# GDP-mannose 4,6 dehydratase (Gmds) in Mus musculus (entries 1 to 171 of 342)

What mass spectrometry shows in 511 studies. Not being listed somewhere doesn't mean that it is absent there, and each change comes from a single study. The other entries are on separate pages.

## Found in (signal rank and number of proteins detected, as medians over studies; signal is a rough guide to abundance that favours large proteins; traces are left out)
  Paneth cells | rank 62 of 4600 (1 study)
  proximal colon | rank 78 of 5900 (1 study)
  Paneth cells (Mus musculus with Salmonella enterica) | rank 72 of 4600 (1 study)
  intestinal juice | rank 22 of 360 (1 study)
  distal colon | rank 110 of 6000 (1 study)
  large intestine | rank 140 of 7300 (1 study)
  intestinal crypts | rank 120 of 3800 (2 studies, 51 to 180)
  EpH4 cells | rank 81 of 1800 (1 study)
  late 2-cell embryo | rank 140 of 5200 (2 studies, 140 to 150)
  late 1-cell embryo | rank 160 of 5200 (2 studies, 140 to 170)
  colon secretory progenitor cells | rank 80 of 1100 (1 study)
  MII oocytes | rank 150 of 3800 (4 studies, 130 to 160)
  germinal vesicle oocytes | rank 150 of 3800 (2 studies, 130 to 170)
  colon | rank 160 of 3300 (12 studies, middle half 130 to 230)
  jejunum | rank 200 of 4500 (4 studies, 110 to 280)
  1-cell embryo | rank 140 of 2000 (2 studies, 130 to 140)
  4-cell embryo | rank 130 of 1700 (4 studies, 120 to 130)
  2-cell embryo | rank 140 of 1800 (2 studies)
  small intestine | rank 250 of 6000 (2 studies, 150 to 350)
  8-cell embryo | rank 140 of 1900 (4 studies, 130 to 140)
  metaphase II oocytes | rank 130 of 1600 (1 study)
  cecum | rank 220 of 4200 (1 study)
  sublingual gland | rank 210 of 3900 (1 study)
  oocytes | rank 160 of 2000 (7 studies, 60 to 840)
  morula | rank 180 of 2400 (4 studies, 140 to 220)
  full-grown oocytes | rank 200 of 3200 (2 studies, 170 to 230)
  colon enterocytes | rank 150 of 1500 (1 study)
  colon epithelial cells | rank 270 of 4700 (5 studies, 92 to 460)
  intestine | rank 330 of 6000 (4 studies, 270 to 1400)
  colon absorptive progenitor cells | rank 180 of 1600 (1 study)
  colonic mucus | rank 180 of 1500 (1 study)
  stomach | rank 440 of 7700 (3 studies, 370 to 1300)
  intestinal epithelial cells | rank 430 of 7300 (1 study)
  colon crypt stem cells | rank 200 of 1600 (1 study)
  intestinal organoids | rank 350 of 4600 (3 studies, 330 to 440)
  MIN6 cells | rank 390 of 5600 (2 studies, 370 to 420)
  oocytes and preimplantation embryos | rank 270 of 2600 (1 study)
  small intestine epithelium | rank 390 of 4200 (2 studies, 340 to 430)
  gastric epithelial cells | rank 410 of 4400 (1 study)
  ileum | rank 250 of 1600 (3 studies, 150 to 280)
  feces (Mus musculus with microbial community) | rank 89 of 170 (1 study)
  nucleus pulposus | rank 470 of 4300 (1 study)
  submandibular gland | rank 460 of 3900 (1 study)
  blastocyst | rank 510 of 4200 (5 studies, 320 to 1300)
  ileum (Mus musculus with Schistosoma mansoni) | rank 260 of 1100 (1 study)
  feces (microbial community with Mus musculus) | rank 180 of 530 (2 studies, 170 to 200)
  LM3 cells | rank 620 of 5800 (1 study)
  colon (Mus musculus with Citrobacter rodentium) | rank 570 of 4700 (1 study)
  colon tuft cells | rank 240 of 830 (1 study)
  pancreas | rank 720 of 7000 (3 studies, 520 to 860)
  colon epithelium (Mus musculus with Citrobacter rodentium) | rank 690 of 6300 (1 study)
  skin fibroblasts | rank 650 of 5400 (1 study)
  pancreatic cancer organoids | rank 660 of 5100 (1 study)
  B16-F10 cells | rank 810 of 7400 (1 study)
  pancreatic islets | rank 760 of 5700 (6 studies, 480 to 940)
  mini-oocytes | rank 800 of 6000 (1 study)
  glomeruli | rank 1000 of 9700 (1 study)
  intestinal crypt (Paneth cell-enriched) | rank 340 of 1000 (1 study)
  prostate | rank 630 of 3100 (2 studies, 600 to 660)
  alveolar macrophages | rank 800 of 4000 (1 study)
  cortical astrocytes | rank 1000 of 6500 (1 study)
  GT1-7 cells | rank 820 of 3700 (1 study)
  podocytes | rank 1000 of 5500 (2 studies, 740 to 1300)
  N9 microglia | rank 1100 of 6300 (1 study)
  intestinal villus | rank 460 of 1000 (1 study)
  tear fluid | rank 550 of 1300 (2 studies, 510 to 590)
  induced regulatory T cells | rank 950 of 3800 (1 study)
  bone marrow inflammatory monocytes | rank 1300 of 6700 (1 study)
  cecal contents (microbial community with Mus musculus) | rank 680 of 1800 (1 study)
  C2C12 cells | rank 1300 of 6100 (2 studies, 1100 to 1400)
  small cell lung cancer cells | rank 1200 of 5700 (1 study)
  leukemia stem cells | rank 1300 of 6100 (2 studies, 770 to 1800)
  liver sinusoidal endothelial cells | rank 1400 of 6500 (1 study)
  B16 cells | rank 1300 of 5600 (1 study)
  midbrain | rank 1300 of 5100 (1 study)
  MutuDC cells | rank 1500 of 6400 (1 study)
  3T3-L1 adipocytes | rank 1000 of 3000 (1 study)
  T cells | rank 1400 of 6100 (3 studies, 1100 to 2300)
  calvarial osteoblasts | rank 1300 of 4800 (1 study)
  immortalized macrophages | rank 1300 of 4900 (1 study)
  γδT17 cells | rank 1500 of 6100 (1 study)
  cytotoxic T cells | rank 1500 of 6600 (5 studies, 1300 to 1700)
  macrophages | rank 1400 of 5500 (2 studies, 530 to 2300)
  naive CD4+ T cells | rank 1200 of 4200 (2 studies, 900 to 1600)
  fibroblasts | rank 1600 of 6400 (2 studies, 1400 to 1700)
  cerebrospinal fluid | rank 1000 of 2800 (1 study)
  cortex | rank 1700 of 6700 (1 study)
  neuroblastoma tumor | rank 1800 of 8200 (2 studies, 1700 to 2000)
  thoracic aorta | rank 1800 of 7900 (1 study)
  feces | rank 650 of 990 (1 study)
  subcutaneous white adipose tissue | rank 1600 of 6100 (3 studies, 1400 to 2700)
  gonadal adipose tissue | rank 1700 of 6400 (1 study)
  blood progenitor cells | rank 1900 of 8300 (1 study)
  lymph node fibroblastic reticular cells | rank 1100 of 2800 (1 study)
  LLC cells | rank 1600 of 5500 (1 study)
  RAW264.7 cells (Mus musculus with Streptococcus suis) | rank 1100 of 2800 (1 study)
  ovary | rank 1800 of 6900 (2 studies, 1600 to 2100)
  tenocytes | rank 1800 of 6200 (1 study)
  thymus | rank 2000 of 7800 (3 studies, 1100 to 2300)
  mammary tumor cells | rank 1200 of 2800 (2 studies, 1100 to 1300)
  primary neurons | rank 2200 of 9200 (1 study)
  BV-2 cells | rank 1800 of 6200 (3 studies, 1700 to 2200)
  lymph node T cells | rank 1900 of 7000 (1 study)
  mIMCD-3 cells | rank 1600 of 5100 (2 studies, 1300 to 1900)
  NIH-3T3 cells | rank 1500 of 4300 (9 studies, middle half 1200 to 1800)
  embryonic fibroblasts | rank 1800 of 5900 (22 studies, middle half 1200 to 2200)
  IMG microglial cells | rank 2000 of 7700 (2 studies, 2000 to 2100)
  AML12 cells | rank 1700 of 5800 (2 studies, 1700 to 1800)
  bone marrow | rank 1800 of 6200 (3 studies, 1800 to 2700)
  kidney glomerulus | rank 2200 of 8800 (1 study)
  natural killer cells | rank 1600 of 4600 (2 studies, 1100 to 2000)
  Th2 cells | rank 2000 of 7200 (2 studies, 1600 to 2300)
  reprogrammed hepatocytes | rank 1400 of 3800 (1 study)
  muscle | rank 1400 of 3500 (1 study)
  CD8+ T cells | rank 1900 of 6700 (12 studies, middle half 1400 to 2400)
  Hoxb8-FL cells | rank 1200 of 2600 (1 study)
  Ba/F3 cells | rank 1700 of 5300 (2 studies, 1500 to 2000)
  fetal liver HSPCs | rank 1500 of 3800 (1 study)
  MPC3 cells | rank 1200 of 2500 (1 study)
  TtT/GF cells | rank 1100 of 2000 (1 study)
  CLU177 cells | rank 1500 of 4100 (1 study)
  spleen T cells | rank 1400 of 3300 (1 study)
  thalamus | rank 2300 of 8800 (1 study)
  bone marrow-derived macrophages | rank 2000 of 6100 (9 studies, middle half 1600 to 2100)
  kidney medullary cells | rank 1600 of 4200 (1 study)
  peripheral nerve | rank 1400 of 2900 (1 study)
  activated splenocytes | rank 1800 of 5000 (1 study)
  CD4+ T cells | rank 2200 of 7100 (7 studies, 2000 to 2800)
  bone marrow pro/pre-B cells | rank 1700 of 4200 (1 study)
  cortical neurons (Mus musculus with West Nile virus) | rank 1900 of 4800 (1 study)
  preosteoclasts | rank 2000 of 5600 (1 study)
  ML-1 cells | rank 2300 of 7000 (1 study)
  lung fibroblasts | rank 2300 of 7100 (1 study)
  spinal cord neural stem cells | rank 2000 of 5400 (1 study)
  pericytes | rank 2000 of 5000 (1 study)
  reticulocytes | rank 1200 of 2000 (1 study)
  AML cells | rank 2100 of 5600 (1 study)
  kidney | rank 2100 of 5800 (20 studies, middle half 1800 to 2400)
  sciatic nerve | rank 2100 of 5500 (6 studies, 1700 to 2200)
  T-cell blasts | rank 1800 of 4100 (1 study)
  urine | rank 1300 of 2000 (1 study)
  pancreatic epithelial cells | rank 2100 of 5400 (1 study)
  liver endothelial cells | rank 1800 of 4100 (1 study)
  cortical cultures (Mus musculus with Human alphaherpesvirus 1) | rank 1800 of 4100 (1 study)
  glomerulus | rank 2100 of 5100 (4 studies, 1400 to 3100)
  lineage-negative bone marrow cells | rank 1900 of 4000 (1 study)
  brain | rank 2300 of 5800 (31 studies, middle half 1900 to 2900)
  visceral adipose tissue | rank 2300 of 6300 (2 studies, 2200 to 2500)
  spinal cord | rank 2200 of 5400 (2 studies, 2100 to 2300)
  MEF cells | rank 2100 of 5100 (1 study)
  subcutaneous adipose tissue | rank 2300 of 6200 (2 studies, 2300 to 2400)
  lung neutrophils | rank 1900 of 4000 (2 studies, 1600 to 2100)
  striatum | rank 2300 of 6100 (6 studies, 1300 to 3700)
  Hepa 1-6 cells | rank 2300 of 6100 (2 studies, 2300 to 2400)
  CT26 cells | rank 1400 of 2100 (1 study)
  bone marrow neutrophils | rank 1900 of 4000 (3 studies, 1700 to 2800)
  cancer-associated fibroblasts | rank 2200 of 5500 (1 study)
  sperm | rank 2000 of 4600 (2 studies, 1900 to 2200)
  pre-B cells | rank 1700 of 3000 (2 studies, 1300 to 2000)
  somites | rank 2600 of 7500 (1 study)
  RAW264.7 cells | rank 2200 of 5300 (3 studies, 1800 to 2500)
  B cells | rank 2500 of 6800 (2 studies, 2100 to 2900)
  lens fiber cells | rank 1500 of 2300 (1 study)
  kidney (Mus musculus with Mouse kidney parvovirus) | rank 1400 of 2100 (1 study)
  cortical neurons | rank 2300 of 5800 (6 studies, 2000 to 3100)
  lens | rank 1700 of 3100 (2 studies, 1500 to 1900)
  testis | rank 2500 of 6600 (6 studies, 1700 to 3500)
  lung tumor | rank 2200 of 5000 (2 studies, 1800 to 2600)
  Hoxb8-derived macrophages | rank 2200 of 5100 (2 studies, 1900 to 2500)
  blood myeloid cells | rank 2400 of 6000 (1 study)
  anterior presomitic mesoderm | rank 2700 of 7500 (1 study)